## Macaca mulatta CDH5 – Cadherin 5

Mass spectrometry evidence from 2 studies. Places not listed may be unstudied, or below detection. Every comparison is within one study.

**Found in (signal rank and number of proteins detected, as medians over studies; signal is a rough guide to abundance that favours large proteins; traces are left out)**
• lung  rank 1200 of 6200 (1 study)
• fallopian tube  rank 2100 of 6400 (1 study)
• liver  rank 2400 of 4900 (1 study)
• uterus  rank 2500 of 4800 (1 study)
• heart  rank 2100 of 3300 (1 study)
• carotid artery  rank 3000 of 4500 (1 study)
• thyroid gland  rank 3200 of 5000 (1 study)
• skin of back  rank 3300 of 5300 (1 study)
• adrenal gland  rank 3800 of 7100 (1 study)
• ileocecum  rank 3600 of 5300 (1 study)
• kidney  rank 3800 of 5900 (1 study)
• spleen  rank 4100 of 6400 (1 study)
• duodenum  rank 3900 of 5900 (1 study)
• cecum  rank 4200 of 6500 (1 study)

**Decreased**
• gestation day 110 vs day 85 [albumin-depleted amniotic fluid from pregnant rhesus macaques]: 1.4x (n=7)
• gestation day 135 vs day 85 [albumin-depleted amniotic fluid from pregnant rhesus macaques]: 1.4x (n=7)